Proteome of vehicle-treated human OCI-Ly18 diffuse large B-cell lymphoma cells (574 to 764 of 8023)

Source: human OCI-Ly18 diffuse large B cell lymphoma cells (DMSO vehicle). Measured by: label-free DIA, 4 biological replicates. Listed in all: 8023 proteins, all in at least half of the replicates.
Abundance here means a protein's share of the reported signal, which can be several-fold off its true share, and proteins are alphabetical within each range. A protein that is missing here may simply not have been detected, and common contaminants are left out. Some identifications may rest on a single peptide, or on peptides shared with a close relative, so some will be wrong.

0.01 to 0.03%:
ACAD9 (Complex I assembly factor ACAD9, mitochondrial) [Q9H845]; ACAT1 (Acetyl-CoA acetyltransferase, mitochondrial) [P24752]; ACO1 (Cytoplasmic aconitate hydratase) [P21399]; ACTR1A (Alpha-centractin) [P61163]; ACTR3 (Actin-related protein 3) [P61158]; AFG3L2 (Mitochondrial inner membrane m-AAA protease component AFG3L2) [Q9Y4W6]; AHSA1 (Activator of 90 kDa heat shock protein ATPase homolog 1) [O95433]; AK2 (Adenylate kinase 2, mitochondrial) [P54819]; ANP32E (Acidic leucine-rich nuclear phosphoprotein 32 family member E) [Q9BTT0]; AP1G1 (AP-1 complex subunit gamma-1) [O43747]; AP2A1 (AP-2 complex subunit alpha-1) [O95782]; AP2B1 (AP-2 complex subunit beta) [P63010]; API5 (Apoptosis inhibitor 5) [Q9BZZ5]; APRT (Adenine phosphoribosyltransferase) [P07741]; ARHGAP25 (Rho GTPase-activating protein 25) [P42331]; ARPC1B (Actin-related protein 2/3 complex subunit 1B) [O15143]; ARPC2 (Actin-related protein 2/3 complex subunit 2) [O15144]; ARPC4 (Actin-related protein 2/3 complex subunit 4) [P59998]; ASF1B (Histone chaperone ASF1B) [Q9NVP2]; ATAD3A (ATPase family AAA domain-containing protein 3A) [Q9NVI7]; ATP5IF1 (ATPase inhibitor, mitochondrial) [Q9UII2]; BAG2 (BAG family molecular chaperone regulator 2) [O95816]; BANF1 (Barrier-to-autointegration factor) [O75531]; BCLAF1 (Bcl-2-associated transcription factor 1) [Q9NYF8].
BTF3 (Transcription factor BTF3) [P20290]; BUB3 (Mitotic checkpoint protein BUB3) [O43684]; CAP1 (Adenylyl cyclase-associated protein 1) [Q01518]; CCAR2 (Cell cycle and apoptosis regulator protein 2) [Q8N163]; CD79B (B-cell antigen receptor complex-associated protein beta chain) [P40259]; CDC40 (Pre-mRNA-processing factor 17) [O60508]; CELF1 (CUGBP Elav-like family member 1) [Q92879]; CLIC1 (Chloride intracellular channel protein 1) [O00299]; COPB1 (Coatomer subunit beta) [P53618]; CORO1C (Coronin-1C) [Q9ULV4]; CSDE1 (Cold shock domain-containing protein E1) [O75534]; CSE1L (Exportin-2) [P55060]; CTPS1 (CTP synthase 1) [P17812]; DCTPP1 (dCTP pyrophosphatase 1) [Q9H773]; DCXR (L-xylulose reductase) [Q7Z4W1]; DDB1 (DNA damage-binding protein 1) [Q16531]; DDT (D-dopachrome decarboxylase) [P30046]; DDX1 (ATP-dependent RNA helicase DDX1) [Q92499]; DDX18 (ATP-dependent RNA helicase DDX18) [Q9NVP1]; DDX42 (ATP-dependent RNA helicase DDX42) [Q86XP3]; DDX46 (Probable ATP-dependent RNA helicase DDX46) [Q7L014]; DHFR (Dihydrofolate reductase) [P00374]; DHX15 (ATP-dependent RNA helicase DHX15) [O43143]; DLAT (Dihydrolipoyllysine-residue acetyltransferase component of pyruvate dehydrogenase complex, mitochondrial) [P10515].
DNMT1 (DNA (cytosine-5)-methyltransferase 1) [P26358]; DTYMK (Thymidylate kinase) [P23919]; DYNC1H1 (Cytoplasmic dynein 1 heavy chain 1) [Q14204]; DYNLL1 (Dynein light chain 1, cytoplasmic) [P63167]; EBF1 (Transcription factor COE1) [Q9UH73]; EDF1 (Endothelial differentiation-related factor 1) [O60869]; EIF1AX (Eukaryotic translation initiation factor 1A, X-chromosomal) [P47813]; EIF2S1 (Eukaryotic translation initiation factor 2 subunit 1) [P05198]; EIF3A (Eukaryotic translation initiation factor 3 subunit A) [Q14152]; EIF3C (Eukaryotic translation initiation factor 3 subunit C) [Q99613]; EIF3D (Eukaryotic translation initiation factor 3 subunit D) [O15371]; EIF4A2 (Eukaryotic initiation factor 4A-II) [Q14240]; EIF4E (Eukaryotic translation initiation factor 4E) [P06730]; EIF6 (Eukaryotic translation initiation factor 6) [P56537]; EWSR1 (RNA-binding protein EWS) [Q01844]; F13A1 (Coagulation factor XIII A chain) [P00488]; FUS (RNA-binding protein FUS) [P35637]; FXR1 (RNA-binding protein FXR1) [P51114]; GABARAPL2 (Gamma-aminobutyric acid receptor-associated protein-like 2) [P60520]; GARS1 (Glycine--tRNA ligase) [P41250]; GATM (Glycine amidinotransferase, mitochondrial) [P50440]; GLO1 (Lactoylglutathione lyase) [Q04760]; GLUD1 (Glutamate dehydrogenase 1, mitochondrial) [P00367]; GMFG (Glia maturation factor gamma) [O60234].
GNAS (Guanine nucleotide-binding protein G(s) subunit alpha isoforms short) [P63092]; GSTO1 (Glutathione S-transferase omega-1) [P78417]; GTF2I (General transcription factor II-I) [P78347]; HADHA (Trifunctional enzyme subunit alpha, mitochondrial) [P40939]; HDAC2 (Histone deacetylase 2) [Q92769]; HDHD2 (Haloacid dehalogenase-like hydrolase domain-containing protein 2) [Q9H0R4]; HLA-DPA1 (HLA class II histocompatibility antigen, DP alpha 1 chain) [P20036]; HNRNPA0 (Heterogeneous nuclear ribonucleoprotein A0) [Q13151]; HNRNPDL (Heterogeneous nuclear ribonucleoprotein D-like) [O14979]; HNRNPR (Heterogeneous nuclear ribonucleoprotein R) [O43390]; HNRNPUL1 (Heterogeneous nuclear ribonucleoprotein U-like protein 1) [Q9BUJ2]; HSD17B10 (3-hydroxyacyl-CoA dehydrogenase type-2) [Q99714]; HSPA1A/HSPA1B (Heat shock 70 kDa protein 1A) [P0DMV8]; HYPK (Huntingtin-interacting protein K) [Q9NX55]; IARS1 (Isoleucine--tRNA ligase, cytoplasmic) [P41252]; IGF2R (Cation-independent mannose-6-phosphate receptor) [P11717]; IKZF3 (Zinc finger protein Aiolos) [Q9UKT9]; IPO4 (Importin-4) [Q8TEX9]; IQGAP1 (Ras GTPase-activating-like protein IQGAP1) [P46940]; JPT1 (Jupiter microtubule associated homolog 1) [Q9UK76]; KARS1 (Lysine--tRNA ligase) [Q15046]; LBR (Delta(14)-sterol reductase LBR) [Q14739]; LUC7L2 (Putative RNA-binding protein Luc7-like 2) [Q9Y383]; LYN (Tyrosine-protein kinase Lyn) [P07948].
MAD2L1 (Mitotic spindle assembly checkpoint protein MAD2A) [Q13257]; MARS1 (Methionine--tRNA ligase, cytoplasmic) [P56192]; MKI67 (Proliferation marker protein Ki-67) [P46013]; MS4A1 (B-lymphocyte antigen CD20) [P11836]; MTHFD2 (Bifunctional methylenetetrahydrofolate dehydrogenase/cyclohydrolase, mitochondrial) [P13995]; MVD (Diphosphomevalonate decarboxylase) [P53602]; MYCBP2 (E3 ubiquitin-protein ligase MYCBP2) [O75592]; MYDGF (Myeloid-derived growth factor) [Q969H8]; MYH10 (Myosin-10) [P35580]; MYL3 (Myosin light chain 3) [P08590]; MYL4 (Myosin light chain 4) [P12829]; NAA50 (N-alpha-acetyltransferase 50) [Q9GZZ1]; NDUFS7 (NADH dehydrogenase [ubiquinone] iron-sulfur protein 7, mitochondrial) [O75251]; NPEPPS (Puromycin-sensitive aminopeptidase) [P55786]; NSFL1C (NSFL1 cofactor p47) [Q9UNZ2]; NSRP1 (Nuclear speckle splicing regulatory protein 1) [Q9H0G5]; NXF1 (Nuclear RNA export factor 1) [Q9UBU9]; PCNP (PEST proteolytic signal-containing nuclear protein) [Q8WW12]; PDCD6IP (Programmed cell death 6-interacting protein) [Q8WUM4]; PDGFD (Platelet-derived growth factor D) [Q9GZP0]; PEG10 (Retrotransposon-derived protein PEG10) [Q86TG7]; PES1 (Pescadillo homolog) [O00541]; PFAS (Phosphoribosylformylglycinamidine synthase) [O15067]; PFDN2 (Prefoldin subunit 2) [Q9UHV9].
PFKL (ATP-dependent 6-phosphofructokinase, liver type) [P17858]; PFKM (ATP-dependent 6-phosphofructokinase, muscle type) [P08237]; PGAM5 (Serine/threonine-protein phosphatase PGAM5, mitochondrial) [Q96HS1]; PHF5A (PHD finger-like domain-containing protein 5A) [Q7RTV0]; POLB (DNA polymerase beta) [P06746]; POLE3 (DNA polymerase epsilon subunit 3) [Q9NRF9]; PPA1 (Inorganic pyrophosphatase) [Q15181]; PPM1G (Protein phosphatase 1G) [O15355]; PSMA7 (Proteasome subunit alpha type-7) [O14818]; PSMB6 (Proteasome subunit beta type-6) [P28072]; PSMC2 (26S proteasome regulatory subunit 7) [P35998]; PSMC5 (26S proteasome regulatory subunit 8) [P62195]; PSMD1 (26S proteasome non-ATPase regulatory subunit 1) [Q99460]; PSMD11 (26S proteasome non-ATPase regulatory subunit 11) [O00231]; RAB14 (Ras-related protein Rab-14) [P61106]; RAB1A (Ras-related protein Rab-1A) [P62820]; RAB5C (Ras-related protein Rab-5C) [P51148]; RAB7A (Ras-related protein Rab-7a) [P51149]; RAE1 (mRNA export factor RAE1) [P78406]; RCSD1 (CapZ-interacting protein) [Q6JBY9]; RNASEH2B (Ribonuclease H2 subunit B) [Q5TBB1]; RNF20 (E3 ubiquitin-protein ligase BRE1A) [Q5VTR2]; RPS12 (Small ribosomal subunit protein eS12) [P25398]; RRP12 (RRP12-like protein) [Q5JTH9].
RTN3 (Reticulon-3) [O95197]; SEC62 (Translocation protein SEC62) [Q99442]; SF3A1 (Splicing factor 3A subunit 1) [Q15459]; SF3A2 (Splicing factor 3A subunit 2) [Q15428]; SF3A3 (Splicing factor 3A subunit 3) [Q12874]; SF3B1 (Splicing factor 3B subunit 1) [O75533]; SF3B2 (Splicing factor 3B subunit 2) [Q13435]; SF3B3 (Splicing factor 3B subunit 3) [Q15393]; SF3B6 (Splicing factor 3B subunit 6) [Q9Y3B4]; SLC3A2 (Amino acid transporter heavy chain SLC3A2) [P08195]; SMAP (Small acidic protein) [O00193]; SMARCA4 (SWI/SNF-related matrix-associated actin-dependent regulator of chromatin subfamily A member 4) [P51532]; SMARCA5 (SWI/SNF-related matrix-associated actin-dependent regulator of chromatin subfamily A member 5) [O60264]; SMC2 (Structural maintenance of chromosomes protein 2) [O95347]; SNRNP40 (U5 small nuclear ribonucleoprotein 40 kDa protein) [Q96DI7]; SNRPA1 (U2 small nuclear ribonucleoprotein A') [P09661]; SNU13 (NHP2-like protein 1) [P55769]; SNX12 (Sorting nexin-12) [Q9UMY4]; SRRT (Serrate RNA effector molecule homolog) [Q9BXP5]; SRSF10 (Serine/arginine-rich splicing factor 10) [O75494]; SRSF5 (Serine/arginine-rich splicing factor 5) [Q13243]; STOML2 (Stomatin-like protein 2, mitochondrial) [Q9UJZ1]; SUCLG1 (Succinate--CoA ligase [ADP/GDP-forming] subunit alpha, mitochondrial) [P53597]; TCOF1 (Treacle protein) [Q13428].
TFRC (Transferrin receptor protein 1) [P02786]; TOMM70 (Mitochondrial import receptor subunit TOM70) [O94826]; TPD52 (Tumor protein D52) [P55327]; TPP2 (Tripeptidyl-peptidase 2) [P29144]; TRA2A (Transformer-2 protein homolog alpha) [Q13595]; TUBB2B (Tubulin beta-2B chain) [Q9BVA1]; TUT4 (Terminal uridylyltransferase 4) [Q5TAX3]; U2AF1 (Splicing factor U2AF 35 kDa subunit) [Q01081]; UBAP2L (Ubiquitin-associated protein 2-like) [Q14157]; UBE2D3 (Ubiquitin-conjugating enzyme E2 D3) [P61077]; UBE2I (SUMO-conjugating enzyme UBC9) [P63279]; UHRF1 (E3 ubiquitin-protein ligase UHRF1) [Q96T88]; UMPS (Uridine 5'-monophosphate synthase) [P11172]; UQCRFS1 (Cytochrome b-c1 complex subunit Rieske, mitochondrial) [P47985]; VARS1 (Valine--tRNA ligase) [P26640]; VBP1 (Prefoldin subunit 3) [P61758]; VDAC3 (Non-selective voltage-gated ion channel VDAC3) [Q9Y277]; VRK1 (Serine/threonine-protein kinase VRK1) [Q99986]; WARS1 (Tryptophan--tRNA ligase, cytoplasmic) [P23381]; XPO1 (Exportin-1) [O14980]; YBX1 (Y-box-binding protein 1) [P67809]; ZC3H15 (Zinc finger CCCH domain-containing protein 15) [Q8WU90]; ZNF324 (Zinc finger protein 324A) [O75467].